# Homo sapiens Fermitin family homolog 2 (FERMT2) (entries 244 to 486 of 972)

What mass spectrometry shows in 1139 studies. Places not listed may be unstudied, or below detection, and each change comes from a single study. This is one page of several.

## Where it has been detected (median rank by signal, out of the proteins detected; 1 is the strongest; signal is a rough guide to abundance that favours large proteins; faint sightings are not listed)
- pericytes (Homo sapiens with Human immunodeficiency virus 1 with Severe acute respiratory syndrome coronavirus 2) [no. 1100 of 6500 (1 study)]
- H226 cells [no. 770 of 3100 (1 study)]
- myospheres [no. 680 of 2500 (1 study)]
- colorectal tumor [no. 880 of 4000 (5 studies, 470 to 2000)]
- kidney tubules [no. 970 of 5000 (1 study)]
- meningioma [no. 560 of 1600 (2 studies, 490 to 620)]
- myocardium [no. 740 of 2800 (1 study)]
- LM3 cells [no. 1000 of 5300 (1 study)]
- skin [no. 820 of 3400 (9 studies, middle half 600 to 1200)]
- liver [no. 960 of 4700 (21 studies, middle half 710 to 1200)]
- cancer cell lines [no. 1200 of 6900 (2 studies, 160 to 2200)]
- NCI-H1975 cells [no. 1000 of 5500 (2 studies, 1000 to 1100)]
- AC16 cells (Homo sapiens with Severe acute respiratory syndrome coronavirus 2) [no. 940 of 4400 (1 study)]
- iPSC-derived neural cells [no. 1300 of 8300 (1 study)]
- Caco-2 cells (Homo sapiens with Severe acute respiratory syndrome coronavirus 2) [no. 1100 of 6300 (2 studies, 1100 to 1200)]
- KCNR cells [no. 1300 of 8700 (1 study)]
- RPTEC/TERT1 cells [no. 830 of 3300 (2 studies, 680 to 980)]
- adrenal medulla [no. 710 of 2400 (1 study)]
- prefrontal cortex [no. 1000 of 5100 (2 studies, 730 to 1300)]
- 2102Ep cells [no. 810 of 3200 (1 study)]
- SCaBER cells [no. 1100 of 5400 (1 study)]
- cortical organoids [no. 1000 of 4900 (4 studies, 340 to 1200)]
- pericytes (Homo sapiens with Severe acute respiratory syndrome coronavirus 2) [no. 1200 of 6500 (1 study)]
- colon [no. 950 of 4300 (8 studies, middle half 310 to 1200)]
- 451Lu cells [no. 910 of 4000 (1 study)]
- HMEC-1 cells [no. 840 of 3300 (1 study)]
- cardiac endothelial cells [no. 1300 of 8400 (1 study)]
- OVCAR-8 cells [no. 950 of 4100 (2 studies, 390 to 1500)]
- podocytes [no. 760 of 2700 (2 studies, 660 to 860)]
- fibroblasts (Homo sapiens with Human betaherpesvirus 5) [no. 1200 of 6900 (1 study)]
- olfactory bulb [no. 820 of 3000 (2 studies, 610 to 1000)]
- proximal tubular epithelial cells [no. 1200 of 6400 (1 study)]
- lung [no. 820 of 3100 (11 studies, middle half 460 to 890)]
- pancreatic neuroendocrine neoplasm [no. 1200 of 7000 (1 study)]
- liver endothelial cells [no. 1400 of 8400 (1 study)]
- heart [no. 880 of 3500 (4 studies, 790 to 1000)]
- WPMY-1 cells [no. 830 of 3100 (1 study)]
- iPSC-derived podocytes [no. 880 of 3400 (1 study)]
- SK-MEL-147 cells [no. 1300 of 8000 (1 study)]
- glioma stem cells [no. 1300 of 7000 (3 studies, 1200 to 1900)]
- IGROV1 cells [no. 1100 of 5200 (1 study)]
- iPSC-derived neural stem cells (Homo sapiens with Zika virus) [no. 590 of 1500 (1 study)]
- RD cells (Homo sapiens with Enterovirus A71) [no. 790 of 2600 (1 study)]
- sonicate fluid [no. 810 of 2700 (1 study)]
- 3D bone model [no. 890 of 3300 (1 study)]
- RPE1 cells [no. 860 of 3000 (5 studies, 750 to 1100)]
- MAST109 cells [no. 1500 of 8700 (1 study)]
- H9 embryonic stem cells [no. 1000 of 4600 (1 study)]
- cerebral cortex [no. 1200 of 5500 (4 studies, 790 to 2500)]
- A549 cells (Homo sapiens with Influenza B virus) [no. 1100 of 5300 (1 study)]
- LGG275 astrocytoma cells [no. 1100 of 5300 (1 study)]
- umbilical vein endothelial cells [no. 1000 of 4100 (6 studies, 840 to 2000)]
- primary hepatocytes [no. 1100 of 4900 (3 studies, 1100 to 1300)]
- SK-MEL-239 cells [no. 1100 of 4700 (1 study)]
- thyroid gland [no. 1000 of 4100 (2 studies, 610 to 1500)]
- C-33 A cells [no. 590 of 1400 (1 study)]
- WM239A cells [no. 1400 of 7200 (1 study)]
- blood outgrowth endothelial cells [no. 1500 of 8300 (1 study)]
- A549 cells (Homo sapiens with Human adenovirus C serotype 5) [no. 1200 of 5600 (1 study)]
- HepAD38 cells [no. 1100 of 4400 (1 study)]
- SK-N-BE(2)-C cells [no. 1100 of 4700 (1 study)]
- CHP-212 cells [no. 710 of 1900 (1 study)]
- high-grade glioma [no. 960 of 3500 (2 studies, 710 to 1200)]
- amnion [no. 750 of 2100 (1 study)]
- BEAS-2B cells [no. 1200 of 5100 (2 studies, 1100 to 1200)]
- adrenal gland [no. 1300 of 6300 (3 studies, 480 to 1400)]
- skin mast cells [no. 880 of 2900 (1 study)]
- myotubes [no. 830 of 2500 (3 studies, 190 to 910)]
- skull bone marrow [no. 1100 of 4300 (1 study)]
- brain microvascular endothelial cells [no. 1200 of 4900 (5 studies, 970 to 1600)]
- IMR-32 cells [no. 930 of 3200 (1 study)]
- iPSC-derived astrocytes [no. 1400 of 6800 (4 studies, 530 to 2100)]
- ovary [no. 1000 of 3600 (2 studies, 790 to 1200)]
- metastatic pancreatic ductal adenocarcinoma tumor [no. 1400 of 7000 (1 study)]
- adipose tissue mast cells [no. 920 of 3000 (1 study)]
- iPSC-derived neurons [no. 1400 of 6600 (5 studies, 1200 to 4100)]
- anus [no. 850 of 2600 (1 study)]
- HT-1080 cells [no. 1200 of 5000 (5 studies, 1000 to 1500)]
- dermal microvascular endothelial cells [no. 1400 of 6700 (2 studies, 540 to 2200)]
- cardiac microtissue [no. 980 of 3300 (1 study)]
- LPS141 cells [no. 1400 of 6600 (1 study)]
- endothelial colony forming cells [no. 1600 of 8300 (1 study)]
- Patu-T cells [no. 900 of 2800 (1 study)]
- cultured breast cell line [no. 1400 of 6900 (1 study)]
- SK-N-SH cells (Homo sapiens with Japanese encephalitis virus) [no. 970 of 3200 (1 study)]
- Ishikawa cells [no. 1300 of 5400 (2 studies, 920 to 1600)]
- brain endothelial cells [no. 1600 of 8500 (1 study)]
- DKFZ-BT40 cells [no. 1300 of 5600 (1 study)]
- SNU-387 cells [no. 1400 of 6300 (2 studies, 1100 to 1700)]
- skin-derived mast cells [no. 1100 of 4100 (1 study)]
- lung endothelial cells [no. 1600 of 8500 (1 study)]
- LNCaP-abl cells [no. 760 of 1900 (1 study)]
- H4 cells [no. 1300 of 5100 (1 study)]
- GAMG cells [no. 1500 of 7000 (2 studies, 1300 to 1600)]
- ES-2 cells [no. 1200 of 4800 (1 study)]
- iPSC-derived neuronal cells [no. 1500 of 7600 (1 study)]
- menstrual blood-derived mesenchymal stem cells [no. 630 of 1300 (1 study)]
- JHOC-5 cells [no. 1500 of 6900 (2 studies, 900 to 2000)]
- NT2-D1 cells [no. 1200 of 4800 (1 study)]
- PSN1 cells [no. 1700 of 8900 (1 study)]
- dorsolateral prefrontal cortex [no. 960 of 2800 (1 study)]
- THP-1 macrophages (Homo sapiens with Vaccinia virus) [no. 1500 of 7200 (1 study)]
- SK-N-SH cells (Homo sapiens with West Nile virus) [no. 1000 of 3200 (1 study)]
- MDA-MB-231 cells [no. 1200 of 4500 (37 studies, middle half 960 to 1500)]
- urothelial cells (Homo sapiens with BK polyomavirus) [no. 1600 of 7500 (1 study)]
- T-REx-293 cells [no. 1600 of 7100 (2 studies, 1400 to 1700)]
- pluripotent stem cells [no. 1400 of 5600 (1 study)]
- H4 neuroglioma cells [no. 1100 of 3500 (1 study)]
- MFM223 and MDA-MB-231 cells [no. 1600 of 6900 (1 study)]
- placenta [no. 750 of 1600 (3 studies, 470 to 1000)]
- right atrial appendage [no. 1200 of 3900 (1 study)]
- MDA-MB-468 cells [no. 1400 of 5600 (5 studies, 980 to 1800)]
- urothelial cells [no. 1600 of 7500 (1 study)]
- NIH:OVCAR-3 cells [no. 1300 of 4900 (1 study)]
- A549 cells [no. 1500 of 6500 (24 studies, middle half 1100 to 1900)]
- kidney endothelial cells [no. 1800 of 8500 (1 study)]
- ovarian carcinoma [no. 1300 of 4400 (1 study)]
- NP/inner annulus fibrosus [no. 610 of 990 (1 study)]
- SK-N-SH cells [no. 1100 of 3300 (1 study)]
- EA.hy926 cells [no. 1700 of 7900 (2 studies, 1300 to 2100)]
- bile [no. 870 of 2000 (2 studies, 770 to 980)]
- RD cells [no. 1700 of 7700 (2 studies, 1500 to 1900)]
- DU145 cells [no. 1500 of 6200 (2 studies, 1200 to 1900)]
- ascending colon [no. 920 of 2300 (1 study)]
- frontal cortex [no. 1300 of 4100 (3 studies, 1000 to 1500)]
- thyroid [no. 860 of 1900 (2 studies, 740 to 980)]
- HAP1 cells [no. 1600 of 7100 (11 studies, middle half 860 to 2000)]
- HMC3 cells [no. 1800 of 8100 (2 studies, 1700 to 1900)]
- SNU-475 cells [no. 630 of 1000 (1 study)]
- A-498 cells [no. 1400 of 5300 (2 studies, 800 to 2100)]
- Huh7 cells [no. 1700 of 7400 (9 studies, middle half 1300 to 2900)]
- HEK293T cells (Homo sapiens with Severe acute respiratory syndrome coronavirus 2) [no. 1400 of 5200 (1 study)]
- Ewing sarcoma xenograft tumors (Homo sapiens with Mus musculus) [no. 1500 of 5600 (1 study)]
- type 1 skeletal muscle fibers [no. 870 of 1900 (1 study)]
- H1299 cells [no. 1700 of 7300 (3 studies, 1400 to 2200)]
- type 2 skeletal muscle fibers [no. 880 of 1900 (1 study)]
- HUVEC-CS cells [no. 1600 of 5900 (1 study)]
- induced neurons [no. 1500 of 5900 (5 studies, 270 to 2400)]
- testicular peritubular cells [no. 690 of 1200 (1 study)]
- trigeminal ganglion [no. 970 of 2300 (1 study)]
- lymph node [no. 920 of 2000 (1 study)]
- MIA PaCa-2 cells [no. 1600 of 6100 (7 studies, 1200 to 3500)]
- BT40 cells [no. 1400 of 4600 (1 study)]
- WM-266-4 cells [no. 1000 of 2500 (1 study)]
- DKFZ-BT66 cells [no. 1600 of 5700 (1 study)]
- U-87 MG cells [no. 1500 of 5200 (4 studies, 480 to 1700)]
- Huh7 cells (Homo sapiens with SARS coronavirus) [no. 1700 of 6500 (1 study)]
- granulosa cells [no. 1300 of 4000 (4 studies, 970 to 1800)]
- Huh7 cells (Homo sapiens with MERS coronavirus) [no. 1700 of 6900 (1 study)]
- cerebellum [no. 1200 of 3500 (4 studies, 1200 to 2000)]
- patient-derived glioblastoma cells [no. 1400 of 4100 (1 study)]
- A549 cells (Homo sapiens with Influenza A virus) [no. 1800 of 7100 (4 studies, 1100 to 2900)]
- HCCLM3 cells [no. 1600 of 5800 (1 study)]
- pheochromocytoma cells [no. 1300 of 3600 (1 study)]
- metastatic tumor [no. 980 of 2100 (1 study)]
- amygdala [no. 900 of 1700 (1 study)]
- SK-MEL-2 cells [no. 1800 of 6600 (1 study)]
- lung adenocarcinoma cells [no. 1800 of 7100 (2 studies, 1600 to 2100)]
- HFE cells [no. 890 of 1700 (1 study)]
- colon organoids [no. 1500 of 4800 (2 studies, 900 to 2100)]
- Huh1 cells [no. 1700 of 5900 (2 studies, 1100 to 2200)]
- RC-K8 cells [no. 1900 of 7800 (1 study)]
- alveoli [no. 820 of 1400 (1 study)]
- HEK293T cells [no. 1600 of 5400 (43 studies, middle half 1200 to 2000)]
- OV81.2 cells [no. 1900 of 7200 (1 study)]
- CHME3 cells [no. 1400 of 3800 (1 study)]
- hTERT-BJ-5ta fibroblasts [no. 1100 of 2300 (1 study)]
- esophagus [no. 1700 of 5800 (3 studies, 560 to 2200)]
- A549 cells (Homo sapiens with Simian adenovirus Y25 with Severe acute respiratory syndrome coronavirus 2) [no. 1800 of 6400 (1 study)]
- AsPC-1 cells [no. 1800 of 6700 (1 study)]
- A549-ACE2 cells [no. 1700 of 5700 (3 studies, 1300 to 2800)]
- A549-ACE2 cells (Homo sapiens with Severe acute respiratory syndrome coronavirus 2) [no. 1700 of 5700 (3 studies, 1100 to 2800)]
- hippocampus [no. 1400 of 4100 (2 studies, 1300 to 1600)]
- MO3.13 cells [no. 960 of 1800 (4 studies, 750 to 1300)]
- hepatocytes [no. 1300 of 3500 (7 studies, 950 to 2000)]
- iPSC-derived neural stem cells (Homo sapiens with Dengue virus) [no. 870 of 1500 (1 study)]
- low-grade serous ovarian cancer cells [no. 1300 of 3400 (1 study)]
- iPSC-derived skeletal muscle cells [no. 770 of 1200 (1 study)]
- T47D cells [no. 1700 of 5600 (5 studies, 1500 to 2400)]
- frontal lobe [no. 1200 of 3000 (1 study)]
- brainstem [no. 1400 of 4000 (1 study)]
- differentiated neurons [no. 1300 of 3200 (1 study)]
- U251 cells [no. 1900 of 6600 (2 studies, 1500 to 2200)]
- HepG2 cells [no. 1900 of 6400 (18 studies, middle half 1400 to 2300)]
- OVSAHO cells [no. 1600 of 5000 (1 study)]
- 1411H cells [no. 1100 of 2100 (1 study)]
- neural stem cell spheroids [no. 1200 of 2600 (1 study)]
- pancreatic duct-like organoids [no. 1700 of 5200 (2 studies, 1500 to 1900)]
- HEK293 cells [no. 1800 of 5900 (45 studies, middle half 1500 to 2400)]
- epithelial cells [no. 1200 of 2900 (1 study)]
- HSMM-C3 cells [no. 1500 of 4100 (1 study)]
- Huh7 cells (Homo sapiens with Severe acute respiratory syndrome coronavirus 2) [no. 1800 of 5900 (2 studies, 1400 to 2100)]
- iPSC-derived cardiomyocyte differentiation culture [no. 1500 of 4400 (1 study)]
- 22Rv1 cells [no. 1700 of 5100 (6 studies, 980 to 2900)]
- premotor cortex [no. 1400 of 3700 (1 study)]
- kidney organoids [no. 1500 of 3800 (2 studies, 1000 to 1900)]
- HaCaT cells (Homo sapiens with Human alphaherpesvirus 1) [no. 1800 of 5800 (1 study)]
- breast tumor [no. 1500 of 3900 (6 studies, 1200 to 3100)]
- MNT-1 cells [no. 1800 of 5800 (2 studies, 1500 to 2100)]
- HPAC cells [no. 1900 of 6100 (1 study)]
- iPSC-derived neural stem cells [no. 920 of 1500 (1 study)]
- skull [no. 1600 of 4200 (2 studies, 970 to 2100)]
- anterior lens capsule [no. 1800 of 5500 (1 study)]
- diffuse intrinsic pontine glioma cells [no. 1400 of 3300 (1 study)]
- SK-MEL-28 cells [no. 2500 of 11000 (1 study)]
- bile duct [no. 1700 of 4600 (1 study)]
- RCC4 cells [no. 1900 of 6300 (1 study)]
- mural thrombus [no. 1000 of 1700 (1 study)]
- UPMD2 cells [no. 1400 of 3200 (1 study)]
- MKN cells [no. 1200 of 2200 (1 study)]
- medulloblastoma [no. 2200 of 7700 (2 studies, 1400 to 2900)]
- CHLA-266 cells [no. 1300 of 2700 (1 study)]
- spleen [no. 1400 of 3200 (1 study)]
- outer annulus fibrosus [no. 960 of 1500 (1 study)]
- telencephalic organoids [no. 1900 of 5900 (1 study)]
- Caki-1 cells [no. 1300 of 2800 (2 studies, 930 to 1700)]
- HK-2 cells (Homo sapiens with Severe acute respiratory syndrome coronavirus 2) [no. 1600 of 4300 (1 study)]
- UPMM3 cells [no. 1400 of 3200 (1 study)]
- iPSC-derived midbrain progenitor cells [no. 2100 of 6700 (1 study)]
- neural stem cells [no. 2300 of 8400 (2 studies, 2200 to 2500)]
- Caki-2 cells [no. 1500 of 3300 (1 study)]
- Flp-In T-REx 293 cells [no. 2300 of 8300 (1 study)]
- skeletal muscle fibers [no. 1300 of 2400 (2 studies, 1200 to 1300)]
- prostate cancer cells [no. 2500 of 9600 (1 study)]
- LP-1 cells [no. 2300 of 8100 (1 study)]
- ileum [no. 1600 of 3500 (1 study)]
- CaOV3 cells [no. 1900 of 5000 (1 study)]
- A549 cells (Homo sapiens with Severe acute respiratory syndrome coronavirus 2) [no. 1800 of 4500 (3 studies, 1300 to 2400)]
- 786-O cells [no. 1100 of 1900 (2 studies, 1100 to 1200)]
- induced hepatocytes [no. 2000 of 5900 (1 study)]
- HEK293 Flp-In cells [no. 2400 of 8400 (1 study)]
- SW1710 cells [no. 1300 of 2500 (1 study)]
- craniopharyngioma [no. 1600 of 3600 (1 study)]
- 92-1 cells [no. 1400 of 2900 (1 study)]
- PANC-1 and stellate cell co-culture [no. 1200 of 2000 (1 study)]
- keratinocytes [no. 1700 of 4000 (2 studies, 1100 to 2300)]
- pancreas [no. 1800 of 4400 (4 studies, 1600 to 4200)]
- UPMM2 cells [no. 1500 of 3000 (1 study)]
- perirhinal cortex [no. 1900 of 4900 (1 study)]
- neural progenitor cells [no. 2100 of 5700 (5 studies, 1100 to 3100)]
- MCF-7 cells [no. 2200 of 6400 (20 studies, middle half 1300 to 2900)]
- temporal lobe [no. 1700 of 3800 (1 study)]
- MCF10A cells [no. 1800 of 4500 (10 studies, middle half 1700 to 3200)]